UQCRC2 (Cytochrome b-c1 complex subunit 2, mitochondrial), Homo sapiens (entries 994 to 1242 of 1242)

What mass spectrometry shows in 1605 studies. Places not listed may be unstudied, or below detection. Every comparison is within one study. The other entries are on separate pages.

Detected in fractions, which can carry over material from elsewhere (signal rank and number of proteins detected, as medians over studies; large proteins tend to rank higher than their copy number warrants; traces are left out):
• SH-SY5Y cells, extracellular neuromelanin-like granules  no. 240 of 1900 (1 study)
• iPSC-derived cortical neurons, insoluble fraction  no. 310 of 3200 (1 study)
• skin, soluble ECM extract  no. 150 of 700 (1 study)
• SH-SY5Y cells, plasma membrane  no. 380 of 4600 (1 study)
• LAPC-4 cells, extracellular vesicles  no. 420 of 5600 (1 study)
• PC-3 cells, membranes  no. 390 of 4600 (1 study)
• Jurkat cells, nucleus  no. 250 of 1900 (1 study)
• MCF7 cells, nucleus  no. 190 of 980 (1 study)
• MM.1S cells, cell surface  no. 320 of 2900 (1 study)
• rhabdomyosarcoma cells, membranes  no. 420 of 4500 (1 study)
• NBL-S cells, plasma membrane  no. 440 of 4800 (1 study)
• T128 cells, cell surface  no. 330 of 2800 (1 study)
• substantia nigra, neuromelanin granules  no. 270 of 1800 (1 study)
• adipocytes, extracellular vesicles  no. 200 of 920 (1 study)
• SiHa cells, cytoplasm  no. 300 of 2200 (1 study)
• HEK293 cells, nucleoplasm  no. 380 of 3400 (1 study)
• glomerulus, extracellular matrix-enriched fraction  no. 210 of 1100 (1 study)
• prefrontal cortex, large extracellular vesicles  no. 220 of 1100 (1 study)
• KG-1a cells, SMA-resistant membranes  no. 350 of 2700 (1 study)
• HEK293 cells, exported nanoparticle-condensate complexes  no. 340 of 2500 (1 study)
• HEK293F cells, nucleus  no. 490 of 5100 (1 study)
• brain microvessels, microvessels  no. 280 of 1600 (1 study)
• HEK293 cells, soluble fraction  no. 460 of 4300 (1 study)
• NGP cells, plasma membrane  no. 520 of 5500 (1 study)
• fetal cortex cerebroids, cellular CHAPS-soluble fraction  no. 370 of 2700 (1 study)
• fibroblasts, organelles  no. 580 of 6700 (1 study)
• K562 cells, SMA-resistant membranes  no. 190 of 710 (1 study)
• engineered vascular tissue, soluble extract  no. 650 of 8100 (1 study)
• BEAS-2B cells, cytoplasm  no. 450 of 3800 (1 study)
• omentum, extracellular matrix  no. 200 of 730 (1 study)
• KM12L4a cells, culture medium  no. 400 of 2700 (1 study)
• BEAS-2B cells, nucleus  no. 460 of 3600 (1 study)
• fibroblasts, organelles (Homo sapiens with Murine respirovirus)  no. 670 of 6700 (1 study)
• HEK293T cells, lysosomes  no. 430 of 2700 (1 study)
• HEK293T cells, FUS droplets  no. 400 of 2400 (1 study)
• virions (Human betaherpesvirus 5 with Homo sapiens)  no. 400 of 2300 (2 studies, 390 to 410)
• frontal cortex, extracellular matrix  no. 260 of 900 (1 study)
• MCF-7 cells, extracellular vesicles  no. 390 of 2100 (1 study)
• HEK293 cells, polysome fractions 9-10  no. 460 of 2900 (1 study)
• plasma cells, cell surface  no. 520 of 3500 (1 study)
• monocyte-derived macrophages, cell surface  no. 270 of 890 (1 study)
• KBM-7 cells, chromatin  no. 510 of 3200 (1 study)
• MDS-L cells, nucleus  no. 440 of 2400 (1 study)
• IMR-90 cells, lysosomes  no. 340 of 1300 (1 study)
• 16HBE14o- cells, microvesicles (Homo sapiens with Mycobacteroides abscessus)  no. 620 of 4500 (1 study)
• BLaER1 cells, chromatin  no. 650 of 4800 (1 study)
• brain, sarkosyl-insoluble fraction  no. 470 of 2500 (1 study)
• bronchial epithelial cells, mucus  no. 590 of 4000 (1 study)
• REH cells, nucleus  no. 350 of 1400 (1 study)
• fetal cortex cerebroids, insoluble extracellular matrix fraction  no. 470 of 2500 (1 study)
• THP-1 macrophages, lipid droplets  no. 380 of 1600 (1 study)
• retina, lysis buffer extract  no. 640 of 4400 (1 study)
• RPE-1 cells, cell-derived extracellular matrix  no. 340 of 1200 (1 study)
• HL-60 cells, SMA-resistant membranes  no. 360 of 1400 (1 study)
• fibroblasts, nucleus  no. 810 of 6600 (1 study)
• fibroblasts, nucleus (Homo sapiens with Murine respirovirus)  no. 820 of 6600 (1 study)
• white matter, extracellular vesicles  no. 600 of 3500 (1 study)
• PC-3 cells, extracellular vesicles  no. 620 of 3600 (1 study)
• HF-TERT fibroblasts, cell surface (Homo sapiens with human cytomegalovirus)  no. 430 of 1700 (1 study)
• Huh7 cells, cytoplasm  no. 820 of 5700 (1 study)
• frontal cortex, aggregate-depleted supernatant  no. 430 of 1500 (1 study)
• liver, RIPA-soluble fraction  no. 520 of 2200 (1 study)
• MDA-MB-231 cells, extracellular vesicles  no. 510 of 2000 (1 study)
• hippocampus, RIPA buffer extract  no. 730 of 4200 (1 study)
• apoptotic bodies, extracellular vesicles  no. 540 of 2200 (1 study)
• Ewing sarcoma xenograft tumors, plasma membrane (Homo sapiens with Mus musculus)  no. 500 of 1800 (1 study)
• HAP1 cells, nucleus  no. 530 of 2100 (1 study)
• appendix, lysosome-enriched fraction  no. 550 of 2100 (1 study)
• P493-6 cells, membranes  no. 620 of 2700 (1 study)
• lung, soluble fraction  no. 580 of 2300 (1 study)
• Jurkat cells, extracellular vesicles  no. 830 of 4600 (1 study)
• U2OS cells, chromatin  no. 840 of 4400 (2 studies, 430 to 1300)
• NB-EBC1 cells, plasma membrane  no. 930 of 5000 (1 study)
• H1299 cells, nuclear inclusions  no. 830 of 3300 (1 study)
• HEK293 cells, chromatin  no. 980 of 4500 (1 study)
• iPSC-derived cardiac fibroblast matrix, decellularized extracellular matrix  no. 1100 of 5700 (1 study)
• foreskin fibroblasts, cytoplasm  no. 1200 of 5900 (1 study)
• brain microvascular endothelial cells, extracellular vesicles  no. 810 of 2900 (1 study)
• nasal epithelial cells, mucus  no. 1000 of 4000 (1 study)
• HEK293F cells, cytoplasm  no. 1200 of 5700 (1 study)
• KE-37 cells, centrosomes  no. 890 of 3000 (1 study)
• virions (Zaire ebolavirus with Homo sapiens)  no. 940 of 3300 (1 study)
• LNCaP cells, extracellular vesicles  no. 1000 of 3800 (1 study)
• K562 cells, lysosomal insoluble fraction  no. 1000 of 3600 (1 study)
• MDA-MB-231 cells, membranes  no. 1100 of 4300 (1 study)
• MDA-MB-231 cells, nucleus  no. 1200 of 4600 (1 study)
• HEK293T cells, microsomes  no. 1600 of 5600 (1 study)
• A549 cells, late endosomes (Homo sapiens with Influenza A virus)  no. 2200 of 7200 (1 study)

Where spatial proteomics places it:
• mitochondrion  U2OS cells, NCI-H1568 cells, NCI-H1975 cells, NCI-H2009 cells, NCI-H727 cells, Flp-In 293 cells, MRC-5 cells, HFFF2 cells, fibroblasts, liver, HEK293 cells, SGBS adipocytes, THP-1 cells, iNeurons, iPSC-CMs, CFBE41o- cells, A549 cells

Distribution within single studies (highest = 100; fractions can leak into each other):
• SK-BR-3 cells 100, LCC2 cells 87, MCF7 cells 80, HCC70 cells 80, down to HCC1954 cells 55
• cortical neurons 100, induced pluripotent stem cells 55, neural progenitor cells 35
• hepatocytes 100, Kupffer cells 38, liver sinusoidal endothelial cells 12, hepatic stellate cells 10
• HL-60 cells 100, MOLM-13 cells 68, ML-2 cells 66, OCI-AML5 cells 62, down to RS4;11 cells 26
• TT cells 100, KYSE-270 cells 82, SU.86.86 cells 78, COR-L24 cells 25
• Hs 766T cells 100, AsPC-1 cells 90, PL45 cells 36, MIA PaCa-2 cells 23
• lung alveoli 100, mature scar 53, fibroblastic foci 30
• NUGC cells 100, HFE cells 40, MKN cells 40
• fractions of trophectoderm stem cells: nanovesicles 100, whole 38, extracellular vesicles 22
• HepG2 cells 100, HuH-1 cells 78, SNU-182 cells 57, HLE cells 52, down to Hep3B cells 20
• AsPC-1 cells 100, MIA PaCa-2 cells 81, Panc 10.05 cells 65, HPAC cells 57, down to SW1990 cells 50
• KURAMOCHI cells 100, JHOC-5 cells 58, A2780 cells 56, CaOV3 cells 49, down to SK-OV-3 cells 30
• MCF10A cells 100, BT-549 cells 34, MDA-MB-231 cells 23
• fractions of MDA-MB-231 cells: motile vesicles 100, blebbisomes 84, large extracellular vesicles 34, small extracellular vesicles 1

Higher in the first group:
• 6 Gy irradiation (48 h) vs untreated, in PBRM1 knockout cells [human 1BR3-hTERT immortalized fibroblasts]: 1.3-fold (n=2)
• CR-1-31-B (10 nM, 36 h) vs DMSO [human A375 melanoma cells]: 1.6-fold (n=4)
• osteogenic induction for 14 days vs growth medium (day 0), mock control cells [human ASC/TERT1 adipose-derived mesenchymal stem cells carrying an empty vector]: 1.5-fold (n=3)
• osteogenic induction for 14 days vs growth medium (day 0), control shRNA cells [human ASC/TERT1 adipose-derived mesenchymal stem cells carrying a control shRNA vector]: 1.8-fold (n=3)
• adipogenic differentiation (14 days) vs undifferentiated [human bone marrow-derived mesenchymal stromal cells expanded in culture]: 2.6-fold (n=5)
• 50 µM morphine (24 h) vs untreated [extracellular vesicles released by primary human brain microvascular endothelial cells grown in culture]: 2.3-fold (n=3)
• 100 µM morphine (24 h) vs untreated [extracellular vesicles released by primary human brain microvascular endothelial cells grown in culture]: 2.4-fold (n=3)
• TWS119 (7 µmol/L) vs DMSO [chronically stimulated human primary CD8+ T cells expanded in culture]: 1.6-fold (n=3)
• neurons vs neural progenitor cells [cortical neurons differentiated from human induced pluripotent stem cells vs neural progenitor cells differentiated from human induced pluripotent stem cells]: 2.4-fold (n=6)
• cortical organoids (BrainPhys medium) vs undifferentiated iPSCs [10-week cortical organoids differentiated from human induced pluripotent stem cells vs human induced pluripotent stem cells (UCLiOO017-A-1 line)]: 2.4-fold (n=3)
• 60 days of differentiation vs undifferentiated stem cells [human neocortex-derived neuroepithelial stem cell cultures]: 1.9-fold (n=3)
• 90 days of differentiation vs undifferentiated stem cells [human neocortex-derived neuroepithelial stem cell cultures]: 1.7-fold (n=3)
• rosiglitazone vs solvent control [adipocytes differentiated in culture from stromal vascular fraction cells of human subcutaneous adipose tissue]: 3.9-fold (n=7)
• HSV-1 infection 48 h vs 0 h [human gingival fibroblasts cultured in vitro]: 1.6-fold (n=3)
• HSV-1 infection 72 h vs 0 h [human gingival fibroblasts cultured in vitro]: 1.6-fold (n=3)
• YRDC knockdown vs control knockdown, both in high threonine medium [human GSC456 glioblastoma stem cells]: 1.4-fold (n=4)
• gefitinib-resistant HCC827/GR vs parental HCC827 [human HCC827 lung adenocarcinoma cells]: 1.6-fold (n=3)
• BRG1 knockout after 8 months vs early time point [human HCT116 colorectal cancer cells]: 1.7-fold (n=2)
• AOX expression in COX6B1 knockout vs COX6B1 knockout [human HEK293 cells]: 1.7-fold (n=3)
• hypoxia (1% O2, 1 week) vs normoxia (21% O2) [human HEK293 wild-type cells]: 1.6-fold (n=3)
• follistatin vs untreated [human embryonic stem cell-derived skeletal muscle myotubes (GENEA016 line) differentiated in culture]: 1.6-fold (n=3)
• narciclasine (24 h) vs DMSO [human HMC3 microglial cells]: 1.5-fold (n=3)
• Torin2 (24 h) vs DMSO [human HMC3 microglial cells]: 1.5-fold (n=3)
• MERS-CoV infection (24 h) vs mock [human Huh7 hepatoma cells]: 1.4-fold (n=3)
• replicative senescent vs proliferative, both ATP-supplemented [NP-40-insoluble fraction of human IMR90 lung fibroblasts]: 1.6-fold (n=4)
• induced hepatocytes vs iPSCs, both control [induced hepatocytes differentiated from human iPSCs in culture vs human induced pluripotent stem cells]: 1.7-fold (n=5)
• Ngn2-induced neurons (18 days) vs hiPSCs [human hiPSC-derived Ngn2-induced neurons vs human hiPSCs]: 1.6-fold (n=2)
• day 8 vs day 0 of neuronal differentiation [H9 human embryonic stem cells differentiating into induced neurons by NGN2 induction]: 1.5-fold (n=2)
• day 10 vs day 0 of neuronal differentiation [H9 human embryonic stem cells differentiating into induced neurons by NGN2 induction]: 1.6-fold (n=2)
• day 12 vs day 0 of neuronal differentiation [H9 human embryonic stem cells differentiating into induced neurons by NGN2 induction]: 1.5-fold (n=2)
• ATG12 knockout vs wild type [day-12 induced neurons derived from human H9 embryonic stem cells]: 1.4-fold (n=3)
• 9 days of differentiation vs undifferentiated iPSCs [human iPSC-derived NGN2-induced glial-free excitatory neurons (igNeurons) differentiated from iPSCs]: 1.8-fold (n=3)
• day 40 neurons vs undifferentiated iPSCs [human iPSC-derived NGN2-induced glial-free excitatory neurons (igNeurons) differentiated from iPSCs]: 3.6-fold (n=3)
• day 14 of neuronal induction vs undifferentiated iPSCs [human iPSC-derived cells carrying doxycycline-inducible NGN2, cultured feeder-free]: 1.5-fold (n=3)
• aneurysm tissue without thrombus vs control aorta [infrarenal abdominal aorta tissue from human adults]: 2.3-fold (n=5)
• day 60 vs day 5 of maturation, wild type [human iPSC-derived cardiomyocytes]: 5.2-fold (n=3)
• day 5 vs day 0 of doxycycline-induced NGN3 differentiation [human NGN3-inducible iPSC-derived neurons (NGN3m line) differentiated in culture]: 1.6-fold (n=3)
• day 5 vs day 3 of doxycycline-induced NGN3 differentiation [human NGN3-inducible iPSC-derived neurons (NGN3m line) differentiated in culture]: 1.7-fold (n=3)
• day 13 of differentiation vs day 0 iPSCs [human Ff-I01 iPSCs differentiated into hepatocyte-like cells in 2D culture]: 1.6-fold (n=3)
• day 17 of differentiation vs day 0 iPSCs [human Ff-I01 iPSCs differentiated into hepatocyte-like cells in 2D culture]: 2.7-fold (n=2)
• day 21 of differentiation vs day 0 iPSCs [human Ff-I01 iPSCs differentiated into hepatocyte-like cells in 2D culture]: 2-fold (n=3)
• PMA vs untreated, in SNORD127-inactivated cells [human K562 cells with SNORD127 gene inactivated]: 1.8-fold (n=3)
• PMA vs untreated, in SNORD98-inactivated cells [human K562 cells with SNORD98 gene inactivated]: 1.9-fold (n=4)
• PMA vs untreated, in SNORD91A-inactivated cells [human K562 cells with SNORD91A gene inactivated]: 1.8-fold (n=4)
• hypoxia (1% O2, 48 h) vs normoxia at day 20 [iPSC-derived kidney organoids at day 20 of differentiation]: 1.5-fold (n=4)
• differentiation day 2 (48 h) vs proliferating myoblasts (day -1) [immortalized human KM155C25 skeletal muscle satellite cells]: 1.3-fold (n=3)
• differentiation day 3 (72 h) vs proliferating myoblasts (day -1) [immortalized human KM155C25 skeletal muscle satellite cells]: 1.5-fold (n=3)
• differentiation day 4 (96 h) vs proliferating myoblasts (day -1) [immortalized human KM155C25 skeletal muscle satellite cells]: 1.6-fold (n=3)
• hepatocellular carcinoma vs intrahepatic cholangiocarcinoma on normal liver [fresh-frozen tumour tissue from patients with liver or bile duct cancers]: 1.8-fold (n=6)
• differentiation medium vs proliferation medium [immortalized human skeletal muscle cells (7304.1 line) in differentiation medium vs immortalized human skeletal muscle cells (7304.1 line) in proliferation medium]: 1.7-fold (n=3)
• day 10 vs day 1 of differentiation, with IGF1 [primary human myotubes differentiated in culture from skeletal muscle myoblasts in serum-free medium]: 1.6-fold (n=4)
• day 59 duct-like organoids vs day 13 pancreatic progenitors [pancreatic cells differentiated in vitro from human embryonic stem cell line HUES8]: 1.9-fold (n=3)
• 500 nM brequinar (7 days) vs DMSO [human PaTu-8902 pancreatic cancer cells]: 1.4-fold (n=3)
• day 18 vs day 0 of neuronal induction, 3D culture [human ReNcell neural stem cells differentiated into neurons]: 1.4-fold (n=2)
• FB23-2 (8 µM, 24 h) vs DMSO [patient-derived SU-DIPGXIII diffuse midline glioma cells]: 1.5-fold (n=3)
• day 60 vs day 40 [intact dorsal forebrain-enriched telencephalic organoids grown from human H9 embryonic stem cells]: 1.4-fold (n=3)
• Semliki Forest virus infection vs mock [human THP-1 cells]: 1.7-fold (n=4)
• MVA infection (12 h) vs mock-infected (12 h) [PMA-differentiated human THP-1 macrophages]: 1.5-fold (n=2)
• MVA infection with cytosine arabinoside (12 h) vs mock-infected (12 h) [PMA-differentiated human THP-1 macrophages]: 1.5-fold (n=2)
• PMA-differentiated M0 macrophages vs undifferentiated THP-1 monocytes [PMA-differentiated human THP-1 macrophages vs human THP-1 cells]: 3.6-fold (n=3)
• temozolomide for 6 days vs untreated [human U251 glioblastoma cells under continuous temozolomide treatment]: 1.6-fold (n=5)

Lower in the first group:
• TGS1 knockdown vs control shRNA [human acute myeloid leukaemia cells]: 1.5-fold (n=3)
• Crohn's disease affected area vs control [ascending colon biopsies from pediatric patients]: 1.7-fold (n=32)
• ulcerative colitis affected area vs control [ascending colon biopsies from pediatric patients]: 1.7-fold (n=30)
• EBV infection (2 days) vs uninfected [primary B cells isolated from human peripheral blood and cultured]: 1.4-fold (n=3)
• EBV infection (4 days) vs uninfected [primary B cells isolated from human peripheral blood and cultured]: 1.9-fold (n=3)
• EBV infection (7 days) vs uninfected [primary B cells isolated from human peripheral blood and cultured]: 2.1-fold (n=3)
• EBV infection (14 days) vs uninfected [primary B cells isolated from human peripheral blood and cultured]: 1.9-fold (n=3)
• EBV infection (28 days) vs uninfected [primary B cells isolated from human peripheral blood and cultured]: 1.8-fold (n=3)
• BT-549 triple-negative breast cancer cells vs non-tumorigenic MCF-10A cells [human BT-549 breast cancer cells vs human MCF-10A breast epithelial cells]: 2.9-fold (n=9)
• IMT1 (48 h) vs untreated [cultured human cancer cells]: 1.9-fold (n=5)
• IMT1 (96 h) vs untreated [cultured human cancer cells]: 3.1-fold (n=5)
• day 43 vs day 0 of differentiation [human cerebral organoids derived from stem cells]: 1.4-fold (n=4)
• day 70 vs day 0 of differentiation [human cerebral organoids derived from stem cells]: 1.5-fold (n=4)
• day 120 vs day 0 of differentiation [human cerebral organoids derived from stem cells]: 1.4-fold (n=4)
• colon tumour vs non-tumour mucosa [extracellular vesicles isolated from the interstitium of human colon tissue]: 2.1-fold (n=10)
• colorectal cancer vs adenoma [colorectal carcinoma tissue vs colorectal adenoma tissue]: 1.5-fold (n=30)
• Plasmax vs DMEM culture medium [human CRL-1620 brain cancer cells]: quantified only in DMEM (n=3)
• embryoid bodies vs iPSCs [embryoid bodies differentiated from human hi12 iPSCs vs human hi12 induced pluripotent stem cells]: 1.3-fold (n=3)
• USP18 knockout vs wild type, both treated with IFN [human HAP1 cells]: 2.7-fold (n=3)
• MRPS27 knockout vs wild type [human HEK293 cells]: 4.1-fold (n=4)
• MRPS31 knockout vs wild type [human HEK293 cells]: 72-fold (n=4)
• GTPBP8 knockout vs wild type [mitochondria isolated from human HEK293 cells]: 5.1-fold (n=3)
• COX6B1 knockout vs wild type [human HEK293 cells]: 1.9-fold (n=3)
• ATP5F1B knockout vs wild type [human HEK293 cells]: 2.1-fold (n=3)
• AIFM1 knockout vs wild type [AIFM1 complex size-exclusion fractions (100-200 kDa) of lysates from human HEK293T cells]: 2.5-fold (n=4)
• MLN4924 vs DMSO in complete medium [human HEK293T cells]: 1.7-fold (n=4)
• HNF4A DNA-binding domain deletion vs wild type, at day 9 [hepatic progenitor cells (day 9 of differentiation) derived from human embryonic stem cells]: 1.8-fold (n=4)
• HNF4A DNA-binding domain deletion vs wild type, at day 16 [immature hepatocytes (day 16 of differentiation) derived from human embryonic stem cells]: 2.2-fold (n=4)
• 25 µM mitragynine (24 h) vs DMSO vehicle [human HT-29 colorectal adenocarcinoma cells]: 1.7-fold (n=5)
• 50 µM mitragynine (24 h) vs DMSO vehicle [human HT-29 colorectal adenocarcinoma cells]: 1.5-fold (n=5)
• Crohn's disease vs healthy control [intestinal biopsies (ileum or colon) from newly diagnosed, treatment-naive patients and healthy controls]: 1.6-fold (n=67)
• day 4 of differentiation vs day 0 iPSCs [human Ff-I01 iPSCs differentiated into hepatocyte-like cells in 2D culture]: 1.6-fold (n=2)
• chronic BRAF-inhibitor resistant vs parental, both DMSO-treated [human K029A melanoma cells]: 1.4-fold (n=3)
• MYLIP knockdown vs non-targeting control [lysosomes isolated by Lyso-IP from human K562 CRISPRi cells (total lysosomal extract)]: 1.3-fold (n=3)
• hepatocellular carcinoma tumor vs adjacent non-tumor tissue [liver tissue from patients with hepatocellular carcinoma]: 1.6-fold (n=124)
• lymphocyte-rich hepatocellular carcinoma vs adjacent normal tissue [formalin-fixed paraffin-embedded liver tissue from patients with hepatocellular carcinoma]: 1.5-fold (n=13)
• severe alcohol-related hepatitis vs healthy liver [RIPA-soluble protein fraction of human liver tissue]: 1.5-fold (n=11)
• CL1-5 cell line vs CL1-0 cell line [membrane proteins from human lung adenocarcinoma cell lines]: 1.8-fold (n=3)
• long-term estrogen-deprived (LTED) vs parental, both serum-starved and unstimulated [human MCF7 breast cancer cells]: 1.9-fold (n=3)
• long-term estrogen-deprived (LTED) cells in their own estrogen-free medium vs parental cells in normal medium [human MCF7 breast cancer cells]: 1.7-fold (n=3)
• long-term estrogen deprivation vs parental regular medium [human MCF7 breast cancer cells]: 1.6-fold (n=3)
• TR-57 (150 nM, 48 h) vs DMSO vehicle [human MDA-MB-231 triple-negative breast cancer cells]: 2.9-fold (n=11)
• MDA-MB-231 triple-negative breast cancer cells vs non-tumorigenic MCF-10A cells [human MDA-MB-231 breast cancer cells vs human MCF-10A breast epithelial cells]: 4.4-fold (n=9)
• 100 nM crenolanib vs DMSO control [extracellular vesicles secreted by human MOLM-14 acute myeloid leukemia cells]: 1.6-fold (n=3)
• 10 nM crenolanib plus 50 nM HPI-1 vs DMSO control [extracellular vesicles secreted by human MOLM-14 acute myeloid leukemia cells]: 1.6-fold (n=3)
• pancreatoblastoma vs normal [formalin-fixed paraffin-embedded pancreas tissue from people]: 1.8-fold (n=9)
• PC3 prostate cancer cells vs benign RWPE-1 cells, both in MEM [human PC3 prostate cancer cells vs human RWPE-1 benign prostate epithelial cells]: 1.6-fold (n=3)
• 48 h after enzymatic dissociation vs undissociated monolayer [human induced pluripotent stem cell-derived retinal pigment epithelium monolayers]: 1.4-fold (n=3)
• keloid scar vs adjacent normal skin [normal skin tissue adjacent to keloid scars from patients]: 2.3-fold (n=6)
• periprosthetic joint infection vs non-infectious arthroplasty failure [sonicate fluid from arthroplasty components removed at revision surgery from people]: 2.4-fold (n=24)
• temozolomide for 21 days vs untreated [human U251 glioblastoma cells under continuous temozolomide treatment]: 1.7-fold (n=5)
• reconditioning with whole blood vs decellularized [tissue-engineered human veins]: 1.5-fold (n=15)
• severe obesity vs non-obese controls [visceral abdominal adipose tissue of adults]: 1.6-fold (n=16)

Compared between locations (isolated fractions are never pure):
• primary adipocytes vs stromal vascular fraction [Homo sapiens]: 1.9-fold higher (n=7)
• density fraction 4 (endo-lysosomal-enriched EVs) vs fraction 1 (plasma membrane-enriched EVs) [extracellular vesicles isolated by density gradient from postmortem brain tissue of individuals with Alzheimer's disease]: 2.3-fold higher (n=8)
• density fraction 7 (mitochondria-enriched EVs) vs fraction 4 (endo-lysosomal-enriched EVs) [extracellular vesicles isolated by density gradient from postmortem brain tissue of individuals with Alzheimer's disease]: 8-fold higher (n=8)
• density fraction 8 vs fraction 1 [extracellular vesicles isolated by density gradient from postmortem brain tissue of individuals with Alzheimer's disease]: 35-fold higher (n=5)
• membrane/organelle fraction vs cytosol, resting cells [Homo sapiens CD4+ T cells]: 3.3-fold higher (n=3)
• CD8+ T cells vs B cells [Homo sapiens]: 1.6-fold lower (n=4)
• artery vs adjacent parenchyma, non-demented control [Homo sapiens]: 2.1-fold lower (n=4)
• fibroblastic focus vs adjacent alveoli [Homo sapiens]: 3.3-fold lower (n=6)
• nuclear vs cytoplasmic fraction, mock-infected [Homo sapiens foreskin fibroblasts]: 1.5-fold lower (n=3)
• nuclear fraction vs cytoplasmic fraction [Homo sapiens HEK293F cells]: 3.4-fold higher (n=4)
• microsomes vs cell lysate [human HEK293T cells expressing cleavable epitope-tagged REEP5]: 1.7-fold lower (n=3)
• microsomes vs cell lysate [human HEK293T cells expressing cleavable epitope-tagged SEC61b]: 1.8-fold lower (n=3)
• hepatic stellate cells vs hepatocytes [Homo sapiens]: 8.6-fold lower (n=3)
• HepG2 cells vs PH5CH hepatocytes [Homo sapiens]: 2.1-fold higher (n=3)
• hiPS cells vs HEK293 cells, both carrying inducible KRAB-dCas9 [Homo sapiens]: 1.7-fold higher (n=3)
• 30,000 g pellet vs 10,000 g pellet [extracellular vesicles from conditioned medium of human Jurkat cells]: 3.3-fold lower (n=3)
• 100,000 g pellet vs 10,000 g pellet [extracellular vesicles from conditioned medium of human Jurkat cells]: 5.4-fold lower (n=3)
• KURAMOCHI vs OVSAHO cells [Homo sapiens]: 2.1-fold higher (n=6)
• KURAMOCHI vs NIHOVCAR3 cells [Homo sapiens]: 2.5-fold higher (n=6)
• KURAMOCHI vs CAOV3 cells [Homo sapiens]: 2-fold higher (n=6)
• liver sinusoidal endothelial cells vs hepatocytes [Homo sapiens]: 8-fold lower (n=3)
• MCF-7 vs HEK293 cells [Homo sapiens]: 2-fold higher (n=3)
• MoVes vs small EVs [extracellular vesicles from human MDA-MB-231 breast cancer cells]: 200-fold higher (n=3)
• nucleus vs whole cell input [human neural stem cells]: 1.7-fold lower (n=4)
• stroma vs tumor epithelium [Homo sapiens]: 2.9-fold lower (n=15)
• subacromial bursa vs supraspinatus tendon [Homo sapiens]: 2.2-fold higher (n=7)
• small extracellular vesicles vs cell lysate [human SW480 colorectal cancer cells]: quantified only in SW480 lysate (n=3)
• small membrane-bound remnants vs cell lysate [human SW480 colorectal cancer cells]: quantified only in SW480 lysate (n=3)
• extracellular vesicles vs whole cell lysate [Homo sapiens trophectoderm stem cells]: 1.5-fold lower (n=6)
• white matter vs cortex in control brain [laser-microdissected formalin-fixed post-mortem human brain tissue]: 2.4-fold lower (n=3)

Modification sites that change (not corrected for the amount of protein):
• K98 GlyGly(K) remnant of ubiquitin and ISG15 conjugation (P22695): ISG15 knockdown vs control [lipid droplets isolated from oleic acid-treated, Mycobacterium tuberculosis-infected human THP-1 macrophages]: quantified only in Control (n=3)